**Effect of 6 h methyl-beta-cyclodextrin on the membrane-fraction proteome of leukemic mouse bone marrow cells**

Bone marrow cells from mice with Idh1 R132H, Npm1c and Nras G12D mutations, a model of Nras-mutant acute myeloid leukemia, were cultured ex vivo. They were treated with 2 mM methyl-beta-cyclodextrin or DMSO vehicle for 6 hours. Methyl-beta-cyclodextrin extracts cholesterol from the plasma membrane and disrupts lipid rafts, the signalling platforms that the study links to survival of Nras-mutant leukemia. Membrane fractions were compared.

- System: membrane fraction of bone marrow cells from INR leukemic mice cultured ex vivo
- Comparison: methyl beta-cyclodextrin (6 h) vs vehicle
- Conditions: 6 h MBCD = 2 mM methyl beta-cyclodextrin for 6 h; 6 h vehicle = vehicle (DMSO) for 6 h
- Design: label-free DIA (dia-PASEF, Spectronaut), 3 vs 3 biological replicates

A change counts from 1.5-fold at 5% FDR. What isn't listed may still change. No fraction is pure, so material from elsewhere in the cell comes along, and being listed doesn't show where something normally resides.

Of 8495 proteins tested, 40 were higher and 128 lower in “6 h MBCD” than in “6 h vehicle”.

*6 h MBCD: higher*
C-type lectin domain family 4 member E (Clec4e) [Q9R0Q8]: 2.3x, 3/3 agree; Interferon-induced protein with tetratricopeptide repeats 2 (Ifit2) [Q64112]: 2.1x, 3/3 agree; Platelet endothelial aggregation receptor 1 (Pear1) [Q8VIK5]: 2.1x, 3/3 agree; Unconventional myosin-Vb (Myo5b) [P21271]: 2.1x, 3/3 agree; Tumor necrosis factor (Tnf) [P06804]: 2x, 3/3 agree; Growth/differentiation factor 15 (Gdf15) [Q9Z0J7]: 2x, 3/3 agree; SLAM family member 8 (Slamf8) [Q9D3G2]: 2x, 3/3 agree; Macrophage metalloelastase (Mmp12) [P34960]: 2x, 3/3 agree; Centriolin (Cntrl) [A2AL36]: 2x, 3/3 agree; Tumor necrosis factor receptor superfamily member 1B (Tnfrsf1b) [P25119]: 2x, 3/3 agree; Podoplanin (Pdpn) [Q62011]: 1.9x, 3/3 agree; Centrosomal protein of 128 kDa (Cep128) [Q8BI22]: 1.9x, 3/3 agree; Zinc finger protein 62 (Zfp62) [Q8C827]: 1.7x, 3/3 agree; Centrosomal protein of 57 kDa (Cep57) [Q8CEE0]: 1.7x, 3/3 agree; Kinesin-like protein KIF14 (Kif14) [L0N7N1]: 1.7x, 3/3 agree; Cytochrome c oxidase subunit 7B, mitochondrial (Cox7b) [P56393]: 1.7x, 3/3 agree; Syndecan-4 (Sdc4) [O35988]: 1.7x, 3/3 agree; Interleukin-7 receptor subunit alpha (Il7r) [P16872]: 1.7x, 3/3 agree; Rootletin (Crocc) [Q8CJ40]: 1.7x, 3/3 agree; Centrosome-associated protein CEP250 (Cep250) [Q60952]: 1.7x, 3/3 agree; 3-hydroxy-3-methylglutaryl-coenzyme A reductase (Hmgcr) [Q01237]: 1.7x, 3/3 agree; BLOC-2 complex member HPS6 (Hps6) [Q8BLY7]: 1.6x, 3/3 agree; Pericentrin (Pcnt) [P48725]: 1.6x, 3/3 agree.
Ubinuclein-2 (Ubn2) [Q80WC1]: 1.6x, 3/3 agree; Centrosomal protein CCDC61 (Ccdc61) [Q3UJV1]: 1.6x, 3/3 agree; Survival motor neuron protein (Smn1) [P97801]: 1.6x, 3/3 agree; Nucleoporin NUP42 (Nup42) [Q8CIC2]: 1.6x, 3/3 agree; Arginase-2, mitochondrial (Arg2) [O08691]: 1.6x, 3/3 agree; mRNA export factor GLE1 (Gle1) [Q8R322]: 1.6x, 3/3 agree; Gem-associated protein 5 (Gemin5) [Q8BX17]: 1.6x, 3/3 agree; C-type lectin domain family 4 member D (Clec4d) [Q9Z2H6]: 1.5x, 3/3 agree; Polynucleotide 5'-hydroxyl-kinase NOL9 (Nol9) [Q3TZX8]: 1.5x, 3/3 agree; Insulin-induced gene 1 protein (Insig1) [Q8BGI3]: 1.5x, 3/3 agree; Low-density lipoprotein receptor (Ldlr) [P35951]: 1.5x, 3/3 agree; BLOC-2 complex member HPS3 (Hps3) [Q91VB4]: 1.5x, 3/3 agree; Probable ATP-dependent RNA helicase DDX20 (Ddx20) [Q9JJY4]: 1.5x, 3/3 agree; Cathepsin G (Ctsg) [P28293]: 1.5x, 3/3 agree; Centriole and centriolar satellite protein OFD1 (Ofd1) [Q80Z25]: 1.5x, 3/3 agree; WD repeat-containing protein 90 (Wdr90) [Q6ZPG2]: 1.5x, 3/3 agree; Pleckstrin homology domain-containing family A member 3 (Plekha3) [Q9ERS4]: 1.5x, 3/3 agree.

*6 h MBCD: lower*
Zyxin (Zyx) [Q62523]: 2.9x, 3/3 agree; Large ribosomal subunit protein eL21 (Rpl21) [O09167]: 2.7x, 3/3 agree; E3 ubiquitin-protein ligase ZNRF2 (Znrf2) [Q71FD5]: 2.6x, 3/3 agree; Transmembrane protein 263 (Tmem263) [Q9DAM7]: 2.5x, 3/3 agree; RNA-binding protein 42 (Rbm42) [Q91V81]: 2.5x, 3/3 agree; Myristoylated alanine-rich C-kinase substrate (Marcks) [P26645]: 2.3x, 3/3 agree; Tumor protein D52 (Tpd52) [Q62393]: 2.3x, 3/3 agree; Charged multivesicular body protein 1B1 (Chmp1b1) [Q99LU0]: 2.3x, 3/3 agree; Small ribosomal subunit protein uS19 (Rps15) [P62843]: 2.2x, 3/3 agree; Large ribosomal subunit protein eL27 (Rpl27) [P61358]: 2.2x, 3/3 agree; DENN domain-containing protein 1C (Dennd1c) [Q8CFK6]: 2.2x, 3/3 agree; Endophilin-B1 (Sh3glb1) [Q9JK48]: 2.1x, 3/3 agree; Large ribosomal subunit protein eL24 (Rpl24) [Q8BP67]: 2.1x, 3/3 agree; Cadherin-17 (Cdh17) [Q9R100]: 2.1x, 3/3 agree; Alpha-endosulfine (Ensa) [P60840]: 2.1x, 3/3 agree; Large ribosomal subunit protein eL28 (Rpl28) [P41105]: 2x, 3/3 agree; PEST proteolytic signal-containing nuclear protein (Pcnp) [Q6P8I4]: 2x, 3/3 agree; ADP-ribosylation factor GTPase-activating protein 1 (Arfgap1) [Q9EPJ9]: 2x, 3/3 agree; Perilipin-3 (Plin3) [Q9DBG5]: 1.9x, 3/3 agree; Uncharacterized protein KIAA1143 homolog (Q8K039): 1.9x, 3/3 agree; Myocardin-related transcription factor B (Mrtfb) [P59759]: 1.9x, 3/3 agree; Transcription factor E3 (Tfe3) [Q64092]: 1.9x, 3/3 agree.
TIR domain-containing adapter molecule 2 (Ticam2) [Q8BJQ4]: 1.9x, 3/3 agree; Myocyte-specific enhancer factor 2D (Mef2d) [Q63943]: 1.9x, 3/3 agree; Cysteine-rich protein 1 (Crip1) [P63254]: 1.9x, 3/3 agree; RNA-binding protein 4 (Rbm4) [Q8C7Q4]: 1.9x, 3/3 agree; Myelin basic protein (Mbp) [P04370]: 1.9x, 3/3 agree; cAMP-regulated phosphoprotein 19 (Arpp19) [P56212]: 1.9x, 3/3 agree; Cysteine-rich protein 2 (Crip2) [Q9DCT8]: 1.9x, 3/3 agree; 26S proteasome non-ATPase regulatory subunit 4 (Psmd4) [O35226]: 1.9x, 3/3 agree; MARCKS-related protein (Marcksl1) [P28667]: 1.8x, 3/3 agree; Pleckstrin homology domain-containing family O member 1 (Plekho1) [Q9JIY0]: 1.8x, 3/3 agree; Large ribosomal subunit protein uL4 (Rpl4) [Q9D8E6]: 1.8x, 3/3 agree; F-BAR and double SH3 domains protein 2 (Fchsd2) [Q3USJ8]: 1.8x, 3/3 agree; TSC22 domain family protein 2 (Tsc22d2) [E9Q7M2]: 1.8x, 3/3 agree; BAR/IMD domain-containing adapter protein 2 (Baiap2) [Q8BKX1]: 1.8x, 3/3 agree; Cell division cycle-associated protein 3 (Cdca3) [Q99M54]: 1.8x, 3/3 agree; Ceramide-1-phosphate transfer protein (Cptp) [Q8BS40]: 1.8x, 3/3 agree; CDC42 small effector protein 1 (Cdc42se1) [Q8BHL7]: 1.8x, 3/3 agree; Large ribosomal subunit protein uL2 (Rpl8) [P62918]: 1.8x, 3/3 agree; Charged multivesicular body protein 1a (Chmp1a) [Q921W0]: 1.8x, 3/3 agree; Myosin regulatory light chain 11 (Myl11) [P97457]: 1.8x, 3/3 agree; Large ribosomal subunit protein uL29 (Rpl35) [Q6ZWV7]: 1.8x, 3/3 agree; ETS-related transcription factor Elf-1 (Elf1) [Q60775]: 1.8x, 3/3 agree.
G-protein coupled receptor family C group 5 member C (Gprc5c) [Q8K3J9]: 1.7x, 3/3 agree; Large ribosomal subunit protein eL38 (Rpl38) [Q9JJI8]: 1.7x, 3/3 agree; Coiled-coil domain-containing protein 43 (Ccdc43) [Q9CR29]: 1.7x, 3/3 agree; Ena/VASP-like protein (Evl) [P70429]: 1.7x, 3/3 agree; Calponin-2 (Cnn2) [Q08093]: 1.7x, 3/3 agree; Tyrosine-protein phosphatase non-receptor type 18 (Ptpn18) [Q61152]: 1.7x, 3/3 agree; Ribosomal protein eL22-like 1 (Rpl22l1) [Q9D7S7]: 1.7x, 3/3 agree; NHS-like protein 2 (Nhsl2) [B1AXH1]: 1.7x, 3/3 agree; Small ribosomal subunit protein eS25 (Rps25) [P62852]: 1.7x, 3/3 agree; Ubiquitin-associated protein 2 (Ubap2) [Q91VX2]: 1.7x, 3/3 agree; Small ribosomal subunit protein uS17 (Rps11) [P62281]: 1.7x, 3/3 agree; CUE domain-containing protein 2 (Cuedc2) [Q9CXX9]: 1.7x, 3/3 agree; UPF0449 protein C19orf25 homolog (Q9D7E4): 1.7x, 3/3 agree; Telomerase RNA component interacting RNase (Trir) [Q9D735]: 1.7x, 3/3 agree; Protein C19orf12 homolog (Q8WUR0): 1.7x, 3/3 agree; Tumor protein D54 (Tpd52l2) [Q9CYZ2]: 1.7x, 3/3 agree; Taperin (Tprn) [A2AI08]: 1.7x, 3/3 agree; RNA-binding protein with multiple splicing (Rbpms) [Q9WVB0]: 1.7x, 3/3 agree; Transcription factor BTF3 (Btf3) [Q64152]: 1.7x, 3/3 agree; Mth938 domain-containing protein (Aamdc) [Q8R0P4]: 1.7x, 3/3 agree; Activated RNA polymerase II transcriptional coactivator p15 (Sub1) [P11031]: 1.7x, 3/3 agree; Uncharacterized protein FLJ45252 homolog (Q6PIU9): 1.7x, 3/3 agree.
CREB-regulated transcription coactivator 3 (Crtc3) [Q91X84]: 1.7x, 3/3 agree; Stromal membrane-associated protein 2 (Smap2) [Q7TN29]: 1.7x, 3/3 agree; Forkhead box protein P4 (Foxp4) [Q9DBY0]: 1.7x, 3/3 agree; Microtubule-associated protein 6 (Map6) [Q7TSJ2]: 1.6x, 3/3 agree; Transforming growth factor-beta-induced protein ig-h3 (Tgfbi) [P82198]: 1.6x, 3/3 agree; Apoptosis regulatory protein Siva (Siva1) [O54926]: 1.6x, 3/3 agree; ADP-ribosylation factor GTPase-activating protein 2 (Arfgap2) [Q99K28]: 1.6x, 3/3 agree; SKA complex subunit 3 (Ska3) [Q8C263]: 1.6x, 3/3 agree; DNA-directed RNA polymerases I, II, and III subunit RPABC4 (Polr2k) [Q63871]: 1.6x, 3/3 agree; LIM and SH3 domain protein 1 (Lasp1) [Q61792]: 1.6x, 3/3 agree; Synaptosomal-associated protein 29 (Snap29) [Q9ERB0]: 1.6x, 3/3 agree; Mastermind-like protein 1 (Maml1) [Q6T264]: 1.6x, 3/3 agree; Myocardin-related transcription factor A (Mrtfa) [Q8K4J6]: 1.6x, 3/3 agree; Phospholipid hydroperoxide glutathione peroxidase GPX4 (Gpx4) [O70325]: 1.6x, 3/3 agree; Late secretory pathway protein AVL9 homolog (Avl9) [Q80U56]: 1.6x, 3/3 agree; Phosphatase and actin regulator 4 (Phactr4) [Q501J7]: 1.6x, 3/3 agree; Small ribosomal subunit protein uS9 (Rps16) [P14131]: 1.6x, 3/3 agree; Axin interactor, dorsalization-associated protein (Aida) [Q8C4Q6]: 1.6x, 3/3 agree; Antithrombin-III (Serpinc1) [P32261]: 1.6x, 3/3 agree; Lethal(2) giant larvae protein homolog 1 (Llgl1) [Q80Y17]: 1.6x, 3/3 agree; Protein Daple (Ccdc88c) [Q6VGS5]: 1.6x, 3/3 agree; Charged multivesicular body protein 7 (Chmp7) [Q8R1T1]: 1.6x, 3/3 agree.
AN1-type zinc finger protein 2B (Zfand2b) [Q91X58]: 1.6x, 3/3 agree; Calponin-3 (Cnn3) [Q9DAW9]: 1.6x, 3/3 agree; Small ribosomal subunit protein uS13 (Rps18) [P62270]: 1.6x, 3/3 agree; Band 4.1-like protein 1 (Epb41l1) [Q9Z2H5]: 1.6x, 3/3 agree; Large ribosomal subunit protein mL41 (Mrpl41) [Q9CQN7]: 1.6x, 3/3 agree; CREB-regulated transcription coactivator 2 (Crtc2) [Q3U182]: 1.6x, 3/3 agree; GTP-binding protein Rheb (Rheb) [Q921J2]: 1.6x, 3/3 agree; Serine/threonine-protein kinase Nek6 (Nek6) [Q9ES70]: 1.6x, 3/3 agree; Ubiquitin-associated protein 2-like (Ubap2l) [Q80X50]: 1.6x, 3/3 agree; Max-like protein X (Mlx) [O08609]: 1.6x, 3/3 agree; NOP protein chaperone 1 (Nopchap1) [Q9CX66]: 1.6x, 3/3 agree; ADP-ribosylation factor GTPase-activating protein 3 (Arfgap3) [Q9D8S3]: 1.6x, 3/3 agree; Caskin-2 (Caskin2) [Q8VHK1]: 1.6x, 3/3 agree; Ubiquitin-associated protein 1 (Ubap1) [Q8BH48]: 1.6x, 3/3 agree; Vacuolar protein sorting-associated protein 37A (Vps37a) [Q8CHS8]: 1.5x, 3/3 agree; Endophilin-B2 (Sh3glb2) [Q8R3V5]: 1.5x, 3/3 agree; Apolipoprotein A-I (Apoa1) [Q00623]: 1.5x, 3/3 agree; Transcription initiation factor IIB (Gtf2b) [P62915]: 1.5x, 3/3 agree; E3 ubiquitin-protein ligase RNF166 (Rnf166) [Q3U9F6]: 1.5x, 3/3 agree; CDC42 small effector protein 2 (Cdc42se2) [Q8BGH7]: 1.5x, 3/3 agree; Spartin (Spart) [Q8R1X6]: 1.5x, 3/3 agree; Bridging integrator 2 (Bin2) [D3Z6Q9]: 1.5x, 3/3 agree.
Protein SSXT (Ss18) [Q62280]: 1.5x, 3/3 agree; LLGL scribble cell polarity complex component 2 (Llgl2) [Q3TJ91]: 1.5x, 3/3 agree; Stromal membrane-associated protein 1 (Smap1) [Q91VZ6]: 1.5x, 3/3 agree; Tuftelin (Tuft1) [O08970]: 1.5x, 3/3 agree; B-cell lymphoma/leukemia 10 (Bcl10) [Q9Z0H7]: 1.5x, 3/3 agree; CCAAT/enhancer-binding protein alpha (Cebpa) [P53566]: 1.5x, 3/3 agree; Abasic site processing protein HMCES (Hmces) [Q8R1M0]: 1.5x, 3/3 agree; ATP synthase F(0) complex subunit e, mitochondrial (Atp5me) [Q06185]: 1.5x, 3/3 agree; Ribosome maturation protein SBDS (Sbds) [P70122]: 1.5x, 3/3 agree; Small ribosomal subunit protein mS38 (Aurkaip1) [Q9DCJ7]: 1.5x, 3/3 agree; RELT-like protein 1 (Rell1) [Q8K2J7]: 1.5x, 3/3 agree; Protein LLP homolog (Llph) [Q9D945]: 1.5x, 3/3 agree; Decreased expression in renal and prostate cancer protein (Derpc) [P0CG14]: 1.5x, 3/3 agree; Liprin-beta-1 (Ppfibp1) [Q8C8U0]: 1.5x, 3/3 agree; DEP domain-containing protein 7 (Depdc7) [Q91WS7]: 1.5x, 3/3 agree; Arf-GAP domain and FG repeat-containing protein 2 (Agfg2) [Q80WC7]: 1.5x, 3/3 agree; TBC1 domain family member 10A (Tbc1d10a) [P58802]: 1.5x, 3/3 agree; Protein numb homolog (Numb) [Q9QZS3]: 1.5x, 3/3 agree.

HMG-CoA reductase and the LDL receptor rise, the expected sterol-sensing response to cholesterol loss. Tnf, its receptor Tnfrsf1b and the C-type lectin Clec4e also increase. On the lower side are several ribosomal proteins and the membrane-associated Marcks and zyxin.